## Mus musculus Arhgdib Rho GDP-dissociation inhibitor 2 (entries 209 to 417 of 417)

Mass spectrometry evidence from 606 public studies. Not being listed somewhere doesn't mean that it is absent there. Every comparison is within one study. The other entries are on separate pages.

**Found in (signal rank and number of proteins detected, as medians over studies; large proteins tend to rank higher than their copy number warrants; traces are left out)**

spinal cord — no. 2000 of 3500 (3 studies, 1700 to 4800)
thalamus — no. 3100 of 8800 (1 study)
glomeruli — no. 3400 of 9700 (1 study)
gastrocnemius muscle — no. 2400 of 4700 (2 studies, 2300 to 2500)
cardiomyocytes — no. 2600 of 5800 (2 studies, 2400 to 2900)
mini-oocytes — no. 2700 of 6000 (1 study)
testis — no. 2600 of 5500 (8 studies, middle half 1900 to 3000)
stomach — no. 3100 of 7700 (3 studies, 2800 to 3800)
Neuro-2a cells — no. 2400 of 4700 (2 studies, 520 to 4400)
large intestine — no. 3000 of 7300 (1 study)
ovary — no. 3000 of 6900 (2 studies, 2000 to 3900)
cerebellum — no. 2500 of 4800 (2 studies, 1700 to 3300)
muscle-tendon junction — no. 2100 of 3400 (1 study)
olfactory bulb — no. 2100 of 3200 (2 studies, 1900 to 2400)
tendon — no. 2300 of 3600 (1 study)
dorsal root ganglion — no. 3400 of 7900 (3 studies, 3200 to 3800)
cortical neurons (Mus musculus with West Nile virus) — no. 2700 of 4800 (1 study)
cerebral cortex — no. 3200 of 6700 (8 studies, middle half 2300 to 3600)
hippocampus — no. 2900 of 5300 (17 studies, middle half 2600 to 3600)
adipose tissue — no. 3300 of 6500 (1 study)
frontal cortex — no. 2700 of 4200 (1 study)
corpus callosum — no. 2900 of 5100 (2 studies, 2600 to 3300)
gastric epithelial cells — no. 2700 of 4400 (1 study)
kidney tubules — no. 3300 of 6600 (1 study)
prefrontal cortex — no. 3100 of 5500 (2 studies, 1900 to 4300)
retina — no. 3600 of 7300 (3 studies, 3500 to 4900)
primary neurons — no. 4400 of 9200 (1 study)
pancreatic epithelial cells — no. 3400 of 5400 (1 study)
nucleus accumbens — no. 3500 of 5400 (1 study)
intestinal epithelial cells — no. 4100 of 7300 (1 study)
LM3 cells — no. 4000 of 5800 (1 study)

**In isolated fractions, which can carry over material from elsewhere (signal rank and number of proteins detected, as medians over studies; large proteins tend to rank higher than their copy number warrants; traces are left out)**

bone marrow neutrophils, neutrophil extracellular traps — no. 21 of 4600 (1 study)
bone marrow neutrophils, neutrophil extracellular traps (Mus musculus with SFTS virus) — no. 27 of 4200 (1 study)
bone marrow c-Kit+ cells, culture medium — no. 28 of 1000 (1 study)
bone marrow, cytoplasm — no. 140 of 7300 (1 study)
T-cell blasts, exosomes — no. 94 of 3100 (1 study)
T-cell blasts, T-cell immunological synaptosomes — no. 130 of 3300 (1 study)
mast cell intracellular traps, secretome — no. 48 of 440 (1 study)
cytotoxic T cells, culture medium — no. 79 of 1000 (1 study)
mast cells, secretome — no. 50 of 340 (1 study)
MH-S cells, extracellular vesicles — no. 190 of 4300 (1 study)
brain microvessels, microvascular fragments — no. 340 of 9100 (1 study)
bone marrow-derived macrophages, culture medium — no. 120 of 1200 (1 study)
bone marrow-derived macrophages, extracellular vesicles — no. 100 of 830 (1 study)
T cells, extracellular vesicles — no. 89 of 620 (1 study)
dental epithelium, nucleus — no. 160 of 2000 (1 study)
gonadal white adipocytes, culture medium — no. 330 of 6900 (1 study)
cytotoxic T cells, extracellular vesicles — no. 140 of 1100 (2 studies, 81 to 200)
bone marrow, membranes — no. 420 of 8500 (1 study)
blood serum, VLDL — no. 150 of 960 (1 study)
embryonic fibroblasts, cytoplasm — no. 210 of 2000 (1 study)
GT1-7 cells, light organelle pellet — no. 350 of 3500 (1 study)
MC3T3-E1 cells, matrix vesicles — no. 260 of 1600 (1 study)
RAW264.7 cells, extracellular vesicles — no. 210 of 930 (1 study)
cancer-associated fibroblasts, culture medium — no. 420 of 3400 (1 study)
RAW264.7 cells, exosomes — no. 220 of 790 (1 study)
induced regulatory T cells, cell surface — no. 400 of 2400 (1 study)
9091 pancreatic cancer cells, culture medium — no. 430 of 2700 (1 study)
cortical cultures, culture medium (Mus musculus with Human alphaherpesvirus 1) — no. 560 of 2600 (1 study)
GT1-7 cells, mitochondria — no. 730 of 3400 (1 study)
brain endothelial cells, culture medium — no. 570 of 2000 (1 study)
brain endothelial cells, extracellular vesicles — no. 930 of 4900 (1 study)
lung, nuclear extract — no. 1200 of 7400 (1 study)
liver, post-nuclear supernatant — no. 920 of 3800 (1 study)
small intestinal epithelial cells, cytosol — no. 1100 of 4900 (1 study)
embryonic fibroblasts, membranes — no. 1100 of 3700 (1 study)

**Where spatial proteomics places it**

cytosol — RAW264.7 cells
cytoplasm — liver

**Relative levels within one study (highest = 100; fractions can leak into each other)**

mesangial cells 100, podocytes 7, glomerular endothelial cells 4
spleen 100, lung 34, kidney 32, telencephalon 32, down to cerebellum 27
kidney 100, liver 63, brain 39
spleen 100, thymus 69, lung 27
cultured microglia 100, microglia 90, BV-2 cells 48
kidney 100, liver 84, brain 54
bone marrow 100, spleen 26, lung 13, subcutaneous white adipose tissue 13, down to brain 2
paw skin 100, sciatic nerve 57, dorsal root ganglion 12, dorsal spinal cord 6
fractions of 4T1 cells: large extracellular vesicles 100, small extracellular vesicles 72, motile vesicles 63, blebbisomes 44, down to 2800 g pellet 35

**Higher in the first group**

Lactobacillus reuteri lysate vs untreated, day 8 of differentiation — 3T3-L1 adipocytes differentiated in culture — 1.9x (n=4)
high-fat diet vs normal chow diet — aorta arch of adult male Ldlr-/- mice — 2.5x (n=5)
high-fat diet vs regular chow diet, 6 months — aorta of Ldlr-deficient mice — 2.4x (n=4)
12 days after Trypanosoma brucei brucei infection vs before infection, in haptoglobin-knockout mice — blood plasma of haptoglobin-knockout mice — 1.9x (n=3)
carbon black (162 µg, day 1) vs vehicle control — bronchoalveolar lavage fluid of mice after intratracheal instillation — 8x (n=3)
LPS (48 h) vs unchallenged, wild type mice — bronchoalveolar lavage fluid of mice — 6.9x
LPS (48 h) vs unchallenged, mannose receptor knockout mice — bronchoalveolar lavage fluid of mice — 7.8x
high-fat diet vs normal chow diet — interscapular brown adipose tissue of mice — 1.8x (n=4)
DSS colitis day 10 vs healthy — decellularized extracellular matrix of colon from mice — 2x (n=5)
lysolecithin lesion at 7 dpi vs no injection — corpus callosum of mice — 4.4x (n=4)
lysolecithin lesion at 14 dpi vs no injection — corpus callosum of mice — 4.4x (n=5)
treated vs untreated — distal colon of mice — 2.9x (n=8)
Wdr7 knockout vs control sgRNA — post-nuclear supernatant of doxycycline-induced Cas9 mouse embryonic fibroblasts — 3x (n=4)
24 h of epiblast-like cell induction vs untreated — mouse embryonic stem cells (E14TG2a) differentiated towards epiblast-like cells — 20x (n=4)
48 h of epiblast-like cell induction vs untreated — mouse embryonic stem cells (E14TG2a) differentiated towards epiblast-like cells — 16x (n=4)
72 h of epiblast-like cell induction vs untreated — mouse embryonic stem cells (E14TG2a) differentiated towards epiblast-like cells — 3.2x (n=4)
serum/LIF steady state vs 2iL ground state — mouse E14Tg2a embryonic stem cells — quantified only in SL steady state (n=3)
epiblast-like stem cells (72 h) vs 2iL ground state — mouse E14Tg2a embryonic stem cells — quantified only in EpiLSC (n=3)
2iL to serum/LIF for 1 day vs 2iL — mouse E14Tg2a embryonic stem cells — quantified only in SL day 1 (n=3)
2iL to serum/LIF for 3 days vs 2iL — mouse E14Tg2a embryonic stem cells — quantified only in SL day 3 (n=3)
2iL to serum/LIF for 7 days vs 2iL — mouse E14Tg2a embryonic stem cells — quantified only in SL day 7 (n=3)
Lsd1 knockout vs wild type — mouse CCE embryonic stem cells — 3x (n=4)
8 weeks high-fat diet vs 8 weeks regular chow — epididymal visceral white adipose tissue of mice — 4.2x (n=5)
4 weeks high-fat diet then 4 weeks chow vs 8 weeks regular chow — epididymal visceral white adipose tissue of mice — 4.3x (n=5)
50 nM rapamycin (40 h) vs DMSO in control cells — mouse EPP2 pancreatic cancer cells with doxycycline-induced Cas9 — 1.5x (n=5)
Ctu1 knockout vs control, both with 50 nM rapamycin — mouse EPP2 pancreatic cancer cells with doxycycline-induced Cas9 — 1.8x (n=5)
Elp3 knockout vs control, both with 50 nM rapamycin — mouse EPP2 pancreatic cancer cells with doxycycline-induced Cas9 — 1.6x (n=5)
50 nM rapamycin (40 h) vs DMSO in Ctu1 knockout cells — mouse EPP2 pancreatic cancer cells with doxycycline-induced Cas9 — 1.9x (n=5)
50 nM rapamycin (40 h) vs DMSO in Elp3 knockout cells — mouse EPP2 pancreatic cancer cells with doxycycline-induced Cas9 — 1.5x (n=5)
RDEB vs wild type, 3-4 weeks old — forepaws of mice — 2.7x (n=3)
medium from Atg7 knockout adipocytes vs medium from wild type adipocytes, both on high-fat diet — medium conditioned for 24 h by gonadal white adipose tissue adipocytes from high-fat-diet-fed mice — 2.5x (n=4)
Nrf2 knockout vs wild type — hippocampus of mice — 5.4x (n=6)
Tg-SwDI vs wild type, both placebo treated — hippocampus of female mice — 1.3x (n=4)
day 4 neutrophils vs day 0 progenitors, control cells — neutrophils differentiated from mouse Hoxb8 cells for 4 days vs mouse Hoxb8 cell-derived progenitors, before differentiation — 6.6x (n=3)
unilateral ureteral obstruction vs sham operation — kidney of adult mice — 15x (n=5)
liver-specific Uox knockout vs control — kidney of mice with hepatocyte-specific Uox deletion and control mice — 1.9x (n=6)
high-fat diet, L-NAME and chronic hypoxia vs standard chow diet — left ventricle of adult mice — 1.5x (n=5)
K6W-Ub transgenic vs wild type, at postnatal day 1 — whole lenses of postnatal day 1 C57BL/6J mice — 1.7x (n=3)
Apc/Smad4 intestinal cancer cachexia vs wild-type littermates, females — liver of C57BL/6N-background mice — 1.5x (n=2)
Apc/Smad4 intestinal cancer cachexia vs wild-type littermates, males — liver of C57BL/6N-background mice — 1.7x (n=2)
CDAHFD vs regular chow — liver of mice — 1.8x (n=6)
CCl4 vs olive oil control — liver of male C57BL/6 mice — 1.6x (n=3)
hepatocyte Tsc1 knockout with RagA GTP vs wild type — livers of adult female mice after 24 h fasting — 1.6x (n=4)
high-fat diet vs regular chow diet, 3 months — liver of Ldlr-deficient mice — 2x (n=6)
high-fat diet vs regular chow diet, 6 months — liver of Ldlr-deficient mice — 2.7x (n=6)
old (19-21 months) vs young adult (3-4 months) — liver of mice — 4.2x (n=5)
hepatocyte-specific Atg7 knockout vs control — cytoplasmic fraction of livers from 3-month-old C57BL/6 mice — 3.2x
hepatocyte Atg7 knockout with p62 S351A vs control — cytoplasmic fraction of livers from 3-month-old C57BL/6 mice — 2.6x
C26 tumour-bearing cachexia vs PBS control, both vehicle-treated — liver of adult male CD2F1 mice — 1.6x (n=4)
fast food-mimicking diet vs low-fat diet, both at 22 °C for 24 weeks — liver of adult male mice — 2x (n=6)
LPS vs saline control — lung of adult male C57BL/6 mice — 3.9x (n=3)
LPS plus insulin vs saline control — lung of adult male C57BL/6 mice — 3.5x (n=3)
bleomycin vs saline, in Vcan heterozygous mice — lung tissue of mice — 1.8x (n=3)
Bothrops jararaca venom (3 h) vs saline — lung of mice — 1.5x (n=6)
Neisseria OMVs (50 µg/mL, 24 h) vs PBS — mouse macrophages in culture — 1.6x (n=3)
IgE and IL-4 vs untreated — cultured primary mouse mast cells — 1.6x (n=4)
monocytic MDSC vs TAM — purified monocytic myeloid-derived suppressor cells differentiated ex vivo from bone marrow of C57BL/6 mice vs ex vivo differentiated bone marrow-derived myeloid cells of C57BL/6 mice cultured in B16F0-MCSF conditioned medium — 8.6x (n=3)
cerulein-induced acute pancreatitis vs sham — pancreas of mice — 3.5x (n=6)
treated vs untreated — proximal colon of mice — 3.6x (n=8)
Mycobacterium abscessus infection vs uninfected — microvesicles isolated from culture medium of mouse RAW 264.7 macrophages — 2x (n=3)
Pkp2 conditional knockout vs control — right ventricle of mice — 2.8x (n=5)
high-fat diet, L-NAME and chronic hypoxia vs standard chow diet — right ventricle of adult mice — 1.9x (n=4)
skin incision vs sham — skin of mice — 3.4x (n=3)
imiquimod with vehicle gel vs vehicle gel only — back skin of adult mice — 3x (n=6)
4 weeks vs 1 week of age — spleen of C57BL/6J mice — 2.5x (n=10)
smooth muscle-specific LRP1 knockout vs wild type — superior mesenteric artery of 14-week-old mice — quantified only in LRP1 knockout (n=4)
corneal abrasion (18 h) vs basal, in Pax6+/+ mice — tears of adult female mice — 2.2x (n=5)
corneal abrasion (18 h) vs basal, in Pax6+/- mutant mice — tears of adult male mice — 3x (n=5)
Pax6+/- mutant vs Pax6+/+ control, basal tears — tears of adult female mice — 2.4x (n=5)
human aromatase overexpression (AROM+) vs wild type — testis of 11-month-old male mice — 3.4x (n=3)
Mov10l1 conditional knockout vs littermate control — testes of adult mice — 1.8x (n=5)
NHWD870 (4 mg/kg, 3 weeks) vs untreated — testis of six-week-old male C57 mice — 1.4x (n=3)
proximal tubule megalin deletion vs Cre-negative control, before cardiac arrest and CPR — 24 h urine collections from adult LRP2(fl/fl);apoE-Cre mice — 5.9x (n=2)

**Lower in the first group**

LPS + IL-4 stimulation vs naive — primary B cells from mouse lymph nodes, activated in culture — 1.8x (n=3)
activated vs naive — primary B cells from mouse lymph nodes — 2x (n=3)
LPS and IL-4 (24 h) vs naive — CD19+ B cells sorted from lymph nodes of adult C57BL/6 mice — 1.7x (n=3)
anti-CD40 + IL-4 (40 h) vs naive — B cells purified from lymph nodes of adult C57BL/6 mice — 2.9x (n=3)
anti-IgM (40 h) vs naive — B cells purified from lymph nodes of adult C57BL/6 mice — 3.5x (n=3)
anti-IgM + anti-CD40 (40 h) vs naive — B cells purified from lymph nodes of adult C57BL/6 mice — 4x (n=3)
anti-IgM + anti-CD40 + IL-4 (40 h) vs naive — B cells purified from lymph nodes of adult C57BL/6 mice — 4.6x (n=3)
anti-IgM + IL-4 (40 h) vs naive — B cells purified from lymph nodes of adult C57BL/6 mice — 5.2x (n=3)
5 days after Trypanosoma brucei brucei infection vs before infection, in haptoglobin-knockout mice — blood plasma of haptoglobin-knockout mice — 2.4x (n=4)
H. pylori gavage (4 weeks) vs water gavage — serum of mice — 1.5x (n=6)
CD3/CD28 activation for 24 h vs non-stimulated, empty vector — primary CD4+ T cells from mice transduced with an empty vector — 2.2x (n=4)
CD3/CD28 activation for 48 h vs non-stimulated, empty vector — primary CD4+ T cells from mice transduced with an empty vector — 2.5x (n=4)
CD3/CD28 stimulation for 48 h vs not stimulated, Foxk1 knockout — CD8+ T cells from wild-type mice — 4.1x (n=4)
neonatal vs normal-hearing adult — cochleae of male BALB/c mice vs cochleae of adult male BALB/c mice — 4.4x (n=3)
CYLD-deficient vs wild-type, day 3 of reprogramming — mouse embryonic fibroblasts and early iPSC colonies during reprogramming with Yamanaka factors — 1.7x (n=3)
CYLD-deficient vs wild-type, day 4 of reprogramming — mouse embryonic fibroblasts and early iPSC colonies during reprogramming with Yamanaka factors — 2.8x (n=3)
day 3 vs day 0 of reprogramming, CYLD-deficient — mouse embryonic fibroblasts and early iPSC colonies during reprogramming with Yamanaka factors — 1.8x (n=3)
wild-type LSD1 rescue vs Lsd1 knockout — mouse CCE embryonic stem cells — 3.5x (n=4)
catalytic-mutant LSD1 (A540E/K662A) rescue vs Lsd1 knockout — mouse CCE embryonic stem cells — 3.1x (n=4)
postnatal day 1 vs embryonic day 15.5, wild type — whole lenses of postnatal day 1 C57BL/6J mice vs whole lenses of embryonic day 15.5 C57BL/6J mice — 1.4x (n=3)
AML1-ETO-driven vs MLL-AF9-driven leukemia — leukemia stem cell-enriched GFP+Kit+ bone marrow cells from mice transplanted with LSK cells transduced with an oncogene — 2.9x (n=4)
4 weeks vs 1 week of age — liver of C57BL/6J mice — 2.1x (n=10)
lanifibranor (30 mg/kg, 21 days) vs vehicle — liver of female Lal-/- (lysosomal acid lipase-deficient) mice — 2x (n=4)
Ba-EVs (periodontitis model) vs control EVs — extracellular vesicles from mouse macrophage cultures — 1.4x (n=3)
osmotic stress (sucrose 450 mosm/L, 24 h) vs control medium, both mock transfected — mouse embryonic fibroblast (MEF) cells — 2x (n=5)
osmotic stress (sucrose 450 mosm/L, 24 h) vs control medium, both Bpgm knockdown — mouse embryonic fibroblast (MEF) cells — 2.1x (n=5)
APP NL-G-F knock-in vs wild type, 12 months old — CD11b-positive microglia isolated from cerebrum of mice — 1.6x (n=3)
24 h activation with anti-CD3/CD28 vs resting, young mice — naive CD4+ T cells purified from spleens of mice — 2.4x (n=3)
Erk1 R84H vs wild-type Erk1, day 1 — NIH3T3 mouse fibroblast stable clones expressing human Erk1 — 1.6x (n=3)
24 h 2D culture of primary hepatocytes vs whole liver — primary hepatocytes isolated from liver of adult male C57BL/6NTac mice and 2D-cultured vs liver of adult male C57BL/6NTac mice — quantified only in Liver (n=8)
activated (CD11a-positive) vs control (CD11a-negative) CD4+ T cells, in wild-type mice — flow-sorted splenic CD4+ T cells from Plasmodium chabaudi-infected mice at day 6 of infection — 1.8x (n=3)
activated (CD11a-positive) vs control (CD11a-negative) CD4+ T cells, in P2rx7 knockout mice — flow-sorted splenic CD4+ T cells from Plasmodium chabaudi-infected mice at day 6 of infection — 2.1x (n=3)
cold (5 °C) vs thermoneutral (30 °C), 3 weeks — subcutaneous white adipose tissue of male C57BL/6J mice — 2.1x (n=5)

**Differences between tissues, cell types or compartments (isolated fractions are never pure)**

MoVes vs large EVs — extracellular vesicles from mouse 4T1 breast cancer cells — 1.8x lower (n=3)
abscess interface vs cortex, 10 days post infection — Mus musculus — 60x higher (n=2)
isolated brain endothelial cells vs full brain tissue — Mus musculus — 6.4x higher (n=4)
GFP-positive interneurons vs GFP-negative cells, both from sham mice — Mus musculus — 14x lower (n=6)
GFP-positive interneurons vs GFP-negative cells, both sham — Mus musculus — 20x lower (n=6)
cTECs vs mTECs — Mus musculus — 1.6x higher (n=3)
dorsal spinal cord vs dorsal root ganglia — Mus musculus — 2x lower (n=6)
kidney vs brain — Mus musculus — 2.5x higher (n=2)
kidney vs brain — Mus musculus — 1.8x higher (n=2)
kidney vs liver, ZT4 — Mus musculus nuclear extract — 3.6x higher (n=3)
kidney vs liver, ZT7 — Mus musculus nuclear extract — 2.9x higher (n=3)
abscess vs cortex, 4 days post infection — Mus musculus — 14x higher (n=3)
abscess vs cortex, 10 days post infection — Mus musculus — 52x higher (n=2)
liver vs brain — Mus musculus — 1.6x higher (n=2)
lung vs kidney — Mus musculus — quantified only in lung (n=3)
lung vs liver, ZT7 — Mus musculus nuclear extract — 16x higher (n=3)
lung vs liver, ZT10 — Mus musculus nuclear extract — 4.6x higher (n=3)
mesangial cells vs endothelial cells — Mus musculus — 22x higher (n=5)
sorted mast cells vs total peritoneal exudate cells — Mus musculus — 1.7x higher (n=6)
preCFU-E vs preMegE, both wild type — Mus musculus — 1.9x lower (n=3)
TIS vs parental cell lysate — Mus musculus T-cell blasts — 1.7x higher (n=3)
exosomes vs parental cell lysate — Mus musculus T-cell blasts — 3.7x higher (n=3)
TIS vs parental cell lysate — Mus musculus T-cell blasts — 2.5x higher (n=3)
exosomes vs parental cell lysate — Mus musculus T-cell blasts — 2.8x higher (n=3)

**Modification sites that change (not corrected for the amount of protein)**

S19 phosphorylation (Q61599): quizartinib (24 h) vs untreated — mouse Ba/F3 cells expressing FLT3-ITD with the insertion in the juxtamembrane domain — 2.1x higher (n=4)